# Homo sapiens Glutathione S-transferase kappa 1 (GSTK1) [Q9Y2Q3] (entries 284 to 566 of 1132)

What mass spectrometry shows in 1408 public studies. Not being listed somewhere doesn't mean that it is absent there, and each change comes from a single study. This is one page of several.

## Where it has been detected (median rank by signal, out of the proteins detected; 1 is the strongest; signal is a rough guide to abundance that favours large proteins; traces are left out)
dermis: no. 650 of 2500 (2 studies, 480 to 830)
thoracic aorta: no. 1100 of 6800 (1 study)
A549 cells (Homo sapiens with Severe acute respiratory syndrome coronavirus 2): no. 830 of 4100 (4 studies, 610 to 1400)
skeletal muscle myotubes: no. 770 of 3400 (2 studies, 440 to 1100)
stratum corneum: no. 780 of 3500 (1 study)
low-density neutrophils: no. 750 of 3200 (1 study)
HFFF2 cells (Homo sapiens with Human betaherpesvirus 5): no. 1100 of 6800 (1 study)
HepAD38 cells: no. 870 of 4400 (1 study)
LX-2 cells: no. 1100 of 7300 (2 studies, 1100 to 1200)
esophagus: no. 700 of 2800 (6 studies, 420 to 1300)
H292 cells: no. 540 of 1700 (1 study)
MCF10A cells: no. 900 of 4500 (10 studies, middle half 570 to 1100)
cultured breast cell line: no. 1100 of 6900 (1 study)
HCCLM3 cells: no. 1000 of 5800 (1 study)
cancer cell lines: no. 1100 of 6900 (2 studies, 870 to 1400)
thyroid gland: no. 840 of 4000 (3 studies, 550 to 860)
SCaBER cells: no. 980 of 5400 (1 study)
Burkitt lymphoma tumor: no. 930 of 4900 (1 study)
EBC-1 cells: no. 950 of 5000 (2 studies, 860 to 1000)
OVCAR-3 cells: no. 1200 of 7300 (3 studies, 1100 to 1300)
iPSC-derived astrocytes: no. 1100 of 6800 (4 studies, 400 to 1700)
brain endothelial cells: no. 1200 of 8500 (1 study)
T47D cells: no. 880 of 4300 (8 studies, middle half 760 to 1000)
testicular peritubular cells: no. 680 of 2600 (2 studies, 650 to 720)
Huh1 cells: no. 1000 of 5900 (2 studies, 880 to 1200)
aortic endothelial cells: no. 1100 of 6100 (2 studies, 880 to 1200)
SW620 cells: no. 960 of 5000 (6 studies, 650 to 1300)
OE19 cells: no. 780 of 3200 (1 study)
A431 cells: no. 1100 of 6200 (4 studies, 850 to 1500)
neutrophils: no. 730 of 2900 (5 studies, 240 to 1200)
SK-N-SH cells (Homo sapiens with Severe acute respiratory syndrome coronavirus 2): no. 930 of 4600 (1 study)
glioma stem cells: no. 1200 of 7000 (3 studies, 980 to 1900)
NB4 cells: no. 960 of 4900 (2 studies, 500 to 1400)
ACHN cells: no. 800 of 3400 (1 study)
pelvis bone marrow: no. 1000 of 5500 (1 study)
OV231 cells: no. 1200 of 7200 (1 study)
GP2d cells: no. 1100 of 6200 (1 study)
epidermis of skin equivalent: no. 840 of 3700 (1 study)
K562 cells: no. 1100 of 5900 (24 studies, middle half 770 to 1400)
colorectal adenoma: no. 1000 of 5200 (2 studies, 730 to 1300)
HSMM-C3 cells: no. 900 of 4100 (1 study)
intrahepatic cholangiocarcinoma cell lines: no. 720 of 2700 (1 study)
stem cell-derived cardiomyocyte aggregates: no. 880 of 4000 (1 study)
lung: no. 800 of 3200 (10 studies, middle half 670 to 920)
HFFF2 cells: no. 1100 of 6700 (1 study)
meibomian gland carcinoma cells: no. 860 of 3800 (1 study)
SeAx cells: no. 830 of 3500 (1 study)
iPSC-derived dopaminergic neurons: no. 1300 of 8800 (1 study)
U937 cells: no. 1000 of 5400 (6 studies, 780 to 1300)
air-liquid interface bronchial epithelial cultures (Homo sapiens with Rhinovirus C): no. 620 of 1900 (1 study)
myotubes: no. 710 of 2500 (3 studies, 400 to 930)
pancreatic cancer cells: no. 1100 of 6300 (3 studies, 640 to 1300)
proximal colon: no. 560 of 1600 (1 study)
Huh7 cells (Homo sapiens with Dengue virus): no. 610 of 1800 (1 study)
tumor: no. 1100 of 6200 (1 study)
dermal fibroblasts: no. 1000 of 5300 (10 studies, middle half 770 to 1500)
HL-60 cells: no. 880 of 3800 (5 studies, 680 to 1200)
LM3 cells: no. 1000 of 5300 (1 study)
PC-3 cells: no. 1100 of 5800 (10 studies, middle half 920 to 1300)
paraganglioma: no. 850 of 3500 (1 study)
A549 cells (Homo sapiens with Simian adenovirus Y25 with Severe acute respiratory syndrome coronavirus 2): no. 1200 of 6400 (1 study)
SK-N-SH cells (Homo sapiens with West Nile virus): no. 820 of 3200 (1 study)
SUM159PT cells: no. 1100 of 5600 (6 studies, 540 to 2100)
iPSC-derived myoblasts: no. 1100 of 5700 (1 study)
oral squamous cell carcinoma tissue: no. 600 of 1700 (1 study)
intestinal epithelial cell monolayers: no. 1100 of 5500 (1 study)
NCI-H1975 cells: no. 1100 of 5500 (2 studies, 840 to 1300)
sweat: no. 440 of 920 (2 studies, 430 to 460)
DKFZ-BT40 cells: no. 1100 of 5600 (1 study)
NCI-H23 cells: no. 1100 of 6100 (2 studies, 1100 to 1200)
bronchial epithelial cells (Homo sapiens with Severe acute respiratory syndrome-related coronavirus): no. 1100 of 5400 (1 study)
H1975 cells: no. 810 of 3000 (1 study)
OPM-2 cells: no. 1300 of 8100 (1 study)
tonsil: no. 880 of 3600 (2 studies, 460 to 1300)
podocytes: no. 760 of 2700 (2 studies, 730 to 800)
colon organoids: no. 860 of 3300 (3 studies, 440 to 1100)
K029A cells: no. 1200 of 6600 (1 study)
KM12SM cells: no. 1200 of 6700 (1 study)
adipose tissue mast cells: no. 810 of 3000 (1 study)
synovial membrane: no. 1200 of 7000 (1 study)
umbilical vein endothelial cells: no. 950 of 4100 (6 studies, 600 to 1700)
SKM-1 cells: no. 1200 of 6000 (1 study)
fibroblasts (Homo sapiens with Human betaherpesvirus 5): no. 1200 of 6900 (1 study)
MUTZ-3 cells: no. 960 of 4200 (1 study)
ovarian carcinoma: no. 990 of 4400 (1 study)
heart: no. 790 of 2800 (5 studies, 79 to 1100)
dermal microvascular endothelial cells: no. 1200 of 6700 (2 studies, 660 to 1800)
PLB-985 cells: no. 1200 of 5900 (1 study)
H1299 cells: no. 1300 of 7300 (3 studies, 900 to 1700)
distal colon: no. 590 of 1600 (1 study)
upper respiratory tract swabs (Homo sapiens with Severe acute respiratory syndrome coronavirus 2): no. 520 of 1200 (1 study)
luminal progenitor cells: no. 1100 of 5800 (1 study)
skull bone marrow: no. 990 of 4300 (1 study)
choroid plexus organoids: no. 1200 of 6300 (1 study)
myospheres: no. 750 of 2500 (1 study)
skin mast cells: no. 820 of 2900 (1 study)
bone marrow mesenchymal stromal cells: no. 1100 of 4800 (2 studies, 970 to 1100)
Mono-Mac-6 cells: no. 1200 of 6000 (1 study)
HPAC cells: no. 750 of 2400 (3 studies, 660 to 820)
IMR-90 cells: no. 1300 of 7500 (1 study)
Huh7 cells (Homo sapiens with Severe acute respiratory syndrome coronavirus 2): no. 1200 of 5900 (2 studies, 1100 to 1300)
skin: no. 920 of 3400 (11 studies, middle half 650 to 1300)
prostate cancer cells: no. 1400 of 8400 (2 studies, 1400 to 1500)
hTERT-BJ-5ta fibroblasts: no. 750 of 2300 (1 study)
vertebra: no. 1200 of 5700 (1 study)
mesangial cells: no. 1300 of 6800 (1 study)
Huh-7 Lunet cells: no. 810 of 2700 (1 study)
nasal mucosa: no. 770 of 2400 (2 studies, 390 to 1200)
HFFF-TERT fibroblasts: no. 1300 of 6900 (2 studies, 710 to 1900)
fibroblasts: no. 1200 of 5700 (6 studies, 730 to 2800)
A375R cells: no. 1200 of 5600 (1 study)
exocrine pancreas: no. 1200 of 5800 (2 studies, 990 to 1400)
granulosa cells: no. 1000 of 4000 (4 studies, 690 to 1200)
cultured cancer cells: no. 1500 of 8300 (1 study)
A549 cells (Homo sapiens with Human adenovirus C serotype 5): no. 1200 of 5600 (1 study)
subcutaneous adipose tissue: no. 890 of 3100 (4 studies, 640 to 1000)
sonicate fluid: no. 840 of 2700 (1 study)
HFFF-TERT fibroblasts (Homo sapiens with Vaccinia virus): no. 1300 of 6900 (2 studies, 790 to 1900)
osteosarcoma cells: no. 1400 of 7100 (1 study)
MOLM-13 cells: no. 1100 of 4800 (4 studies, 890 to 1300)
foreskin fibroblasts: no. 890 of 3000 (3 studies, 800 to 980)
KM12C cells: no. 1300 of 6800 (1 study)
white blood cells: no. 750 of 2100 (2 studies, 380 to 1100)
Caki-1 cells: no. 780 of 2300 (2 studies, 770 to 790)
meningioma: no. 760 of 2100 (1 study)
HMC3 cells: no. 1500 of 8100 (2 studies, 1100 to 1800)
DAOY cells: no. 1300 of 5900 (2 studies, 980 to 1500)
blood neutrophils: no. 1000 of 3800 (9 studies, middle half 760 to 1200)
brain: no. 1200 of 5700 (2 studies, 990 to 1500)
H1944 cells: no. 840 of 2700 (1 study)
SW480 and SW620 cells: no. 990 of 3700 (1 study)
BEAS-2B cells: no. 1200 of 5100 (2 studies, 1100 to 1300)
ME-1 cells: no. 1300 of 5800 (1 study)
A375 cells: no. 1300 of 5800 (15 studies, middle half 1100 to 1600)
liver sinusoidal endothelial cells: no. 1400 of 6800 (1 study)
skin fibroblasts: no. 1000 of 3800 (7 studies, 400 to 1700)
small airway: no. 850 of 2600 (1 study)
naive B cells: no. 950 of 3300 (2 studies, 620 to 1300)
UPMM3 cells: no. 950 of 3200 (1 study)
WM-266-4 cells: no. 830 of 2500 (1 study)
SIG-M5 cells: no. 1300 of 5800 (1 study)
pancreatic β-like cell spheroids: no. 820 of 2400 (1 study)
bronchial epithelial cells (Homo sapiens with Severe acute respiratory syndrome coronavirus 2): no. 1200 of 5400 (1 study)
A549 cells (Homo sapiens with Influenza B virus): no. 1200 of 5300 (1 study)
brown adipocytes: no. 930 of 3100 (1 study)
colon submucosa/wall: no. 930 of 3000 (1 study)
N/TERT keratinocytes: no. 1200 of 4700 (1 study)
epidermal keratinocytes: no. 920 of 2900 (3 studies, 740 to 1500)
placenta barrier model: no. 1400 of 7000 (1 study)
ARPE-19 cells: no. 1400 of 6600 (2 studies, 1200 to 1500)
HPAF-II cells: no. 890 of 2700 (3 studies, 320 to 950)
prostate: no. 1200 of 4700 (2 studies, 790 to 1500)
PL45 cells: no. 850 of 2500 (1 study)
HPNE cells: no. 1200 of 4900 (1 study)
MCF7 and T47D cells: no. 1500 of 7400 (1 study)
SaOS-2 cells: no. 1300 of 5400 (2 studies, 1200 to 1300)
THP-1 cells: no. 1200 of 4800 (17 studies, middle half 970 to 1400)
iPSC-derived retinal pigment epithelium: no. 1500 of 7600 (1 study)
MIA PaCa-2 cells: no. 1200 of 5100 (11 studies, middle half 1000 to 1400)
coronary artery smooth muscle cells: no. 1000 of 3600 (2 studies, 870 to 1200)
MDA-MB-436 cells: no. 700 of 1600 (1 study)
hCMEC/D3 cells: no. 1300 of 5500 (2 studies, 740 to 1800)
trophectoderm stem cells: no. 960 of 3000 (1 study)
muscle-tendon tissue: no. 960 of 3000 (1 study)
HCC827 cells: no. 1200 of 4500 (2 studies, 450 to 1900)
U1 cells (Homo sapiens with Human immunodeficiency virus 1): no. 1400 of 6400 (1 study)
sputum: no. 820 of 2200 (2 studies, 700 to 950)
Caco-2 cells (Homo sapiens with Severe acute respiratory syndrome coronavirus 2): no. 1200 of 5100 (4 studies, 490 to 2000)
EOL-1 cells: no. 1300 of 5900 (1 study)
lymph node: no. 790 of 2000 (1 study)
chorionic villi: no. 590 of 1100 (2 studies, 430 to 760)
high-grade glioma: no. 1000 of 3500 (2 studies, 950 to 1100)
brain microvascular endothelial cells: no. 1200 of 4900 (5 studies, 650 to 1400)
293T cells (Homo sapiens with Severe acute respiratory syndrome coronavirus 2): no. 1500 of 7600 (1 study)
cholangiocytes: no. 1500 of 7500 (1 study)
internal thoracic artery endothelial cells: no. 970 of 3000 (1 study)
Tig120 fibroblasts: no. 1000 of 3500 (1 study)
LOUCY cells: no. 1100 of 3600 (1 study)
Hs 766T cells: no. 870 of 2400 (2 studies, 640 to 1100)
HepG2 cells: no. 1400 of 6000 (20 studies, middle half 1000 to 1800)
triple-negative breast cancer cells: no. 850 of 2300 (1 study)
dental pulp stem cells: no. 1200 of 4400 (1 study)
endometrial stromal cells: no. 640 of 1300 (1 study)
substantia nigra: no. 1300 of 5000 (2 studies)
iPSC-derived midbrain dopaminergic neurons: no. 1500 of 6800 (2 studies, 1300 to 1700)
olfactory neuroepithelial cells: no. 980 of 2900 (1 study)
iPSC-derived cardiac cells: no. 1500 of 6800 (1 study)
skeletal muscle fibers: no. 890 of 2400 (3 studies, 740 to 900)
articular chondrocytes: no. 1500 of 7200 (1 study)
trophoblast stem cells: no. 1300 of 5200 (2 studies, 990 to 1600)
pleura: no. 1400 of 5500 (1 study)
HUVEC-CS cells: no. 1400 of 5900 (1 study)
NCI-H2030 cells: no. 1400 of 5600 (2 studies, 980 to 1800)
AGS cells: no. 1300 of 5300 (3 studies, 1300 to 1800)
temporal cortex: no. 1300 of 4800 (2 studies, 1200 to 1300)
BT-549 cells: no. 1400 of 5900 (4 studies, 950 to 1900)
tumor pericytes: no. 1400 of 5600 (1 study)
anus: no. 930 of 2600 (1 study)
urothelial tumor cells: no. 1100 of 3700 (1 study)
A549-ACE2 cells (Homo sapiens with Severe acute respiratory syndrome-related coronavirus): no. 1400 of 5700 (1 study)
blood serum: no. 670 of 1300 (1 study)
differentiated neural progenitor cells: no. 1400 of 5900 (1 study)
Caco-2 cells: no. 1300 of 4900 (6 studies, 280 to 1900)
UPMM2 cells: no. 1000 of 3000 (1 study)
pancreatic neuroendocrine neoplasm: no. 1600 of 7000 (1 study)
T cells: no. 1100 of 3700 (7 studies, 200 to 1800)
mitral valve: no. 1000 of 3000 (1 study)
OECM-1 cells: no. 1500 of 6700 (1 study)
glioblastoma cells: no. 1100 of 3600 (7 studies, 590 to 1800)
astrocytes: no. 1300 of 4800 (2 studies, 710 to 1900)
SK-N-SH cells (Homo sapiens with Japanese encephalitis virus): no. 1100 of 3200 (1 study)
trigeminal ganglion: no. 900 of 2300 (1 study)
NCM460 cells: no. 690 of 1300 (1 study)
JSQ-3 cells: no. 1100 of 3300 (1 study)
iris: no. 990 of 2800 (1 study)
HCA2 fibroblasts: no. 840 of 2000 (1 study)
KM12 cells: no. 1400 of 5500 (2 studies, 1000 to 1800)
synovial fibroblasts: no. 1200 of 4100 (2 studies, 980 to 1500)
A549-hACE2 cells: no. 1600 of 6700 (1 study)
Caki-2 cells: no. 1100 of 3300 (1 study)
Ewing sarcoma cells: no. 1600 of 7300 (1 study)
ovarian clear cell carcinoma cells: no. 1500 of 6100 (1 study)
glioblastoma stem cells: no. 1000 of 2900 (2 studies, 720 to 1400)
exocrine pancreas parenchyma: no. 950 of 2500 (1 study)
HEK293T cells: no. 1400 of 5400 (42 studies, middle half 1100 to 2000)
22Rv1 cells: no. 1400 of 5100 (9 studies, middle half 1100 to 1500)
NCI-H838 cells: no. 1100 of 3100 (1 study)
NCI-H1568 cells: no. 1600 of 7200 (1 study)
skeletal muscle: no. 890 of 2100 (16 studies, middle half 760 to 1000)
DLD-1 cells: no. 1300 of 4200 (8 studies, middle half 1200 to 1400)
leukocytes: no. 570 of 880 (1 study)
HCT116 cells: no. 1400 of 5100 (34 studies, middle half 1100 to 1900)
ECRF24 cells: no. 1100 of 3300 (1 study)
glomeruli: no. 1200 of 4000 (2 studies, 1100 to 1400)
premotor cortex: no. 1200 of 3700 (1 study)
WI-38 cells: no. 980 of 2500 (1 study)
HBEC3-KT cells: no. 1300 of 4600 (1 study)
pancreatic islets: no. 1300 of 4700 (3 studies, 1200 to 2000)
VCaP cells: no. 1500 of 6300 (2 studies, 1300 to 1800)
ReN-derived astrocytes: no. 940 of 2300 (1 study)
mural thrombus: no. 820 of 1700 (1 study)
RC-K8 cells: no. 1700 of 7800 (1 study)
fibroblasts (Homo sapiens with human cytomegalovirus): no. 1600 of 6600 (1 study)
PEER cells: no. 1100 of 3400 (1 study)
SU.86.86 cells: no. 1700 of 7900 (1 study)
UMRC-2 cells: no. 960 of 2400 (1 study)
HFE145 cells: no. 960 of 2400 (1 study)
tear fluid: no. 1100 of 3000 (5 studies, 890 to 1800)
MM6 cells: no. 1500 of 5900 (1 study)
GSC456 glioblastoma stem cells: no. 1600 of 7000 (1 study)
epidermis: no. 900 of 2100 (4 studies, 410 to 1700)
HEK293T cells (Homo sapiens with Severe acute respiratory syndrome coronavirus 2): no. 1400 of 5200 (1 study)
T-ALL cells: no. 910 of 2100 (1 study)
white matter: no. 1400 of 5200 (2 studies, 1200 to 1700)
DKFZ-BT66 cells: no. 1500 of 5700 (1 study)
T24 cells: no. 1300 of 4400 (4 studies, 1100 to 3000)
visceral adipose tissue: no. 950 of 2300 (3 studies, 630 to 980)
endothelial cells: no. 1000 of 2700 (2 studies, 600 to 1500)
OKF6/TERT1 cells: no. 1300 of 4100 (1 study)
teratoma: no. 1200 of 3400 (1 study)
DU145 cells: no. 1600 of 6200 (2 studies, 1500 to 1700)
ERα-CALUX cells: no. 1400 of 4700 (1 study)
cardiac fibroblasts: no. 1100 of 3200 (2 studies, 750 to 1500)
LNCaP cells: no. 1600 of 6000 (7 studies, 890 to 2600)
MD55A3 cells: no. 1800 of 7700 (1 study)
adipose-derived stem cells: no. 1100 of 3100 (1 study)
OCI-AML3 cells: no. 1300 of 4300 (3 studies, 950 to 1600)
anterior lens capsule: no. 1500 of 5500 (1 study)
SW1990 cells: no. 1700 of 7000 (1 study)
carotid artery: no. 950 of 2200 (1 study)
SNU-C5 cells (Homo sapiens with Escherichia coli): no. 2000 of 9100 (1 study)
Jurkat cells: no. 1600 of 6300 (16 studies, middle half 1100 to 1900)
IGROV1 cells: no. 1500 of 5200 (1 study)
MDA-MB-231 cells: no. 1400 of 4900 (30 studies, middle half 960 to 1900)
RPTEC/TERT1 cells: no. 1200 of 3300 (2 studies, 1000 to 1300)
293T cells: no. 1500 of 5400 (2 studies)
SK-MEL-239 cells: no. 1400 of 4700 (1 study)
PC-3 and PC-3M cells: no. 1100 of 2600 (1 study)
differentiated neurons: no. 1200 of 3200 (1 study)
lung airway cells: no. 800 of 1500 (1 study)
bone marrow mesenchymal progenitor cells: no. 1200 of 3500 (1 study)
type 1 skeletal muscle fibers: no. 900 of 1900 (1 study)
A2780 cells: no. 1600 of 6100 (4 studies, 1200 to 2800)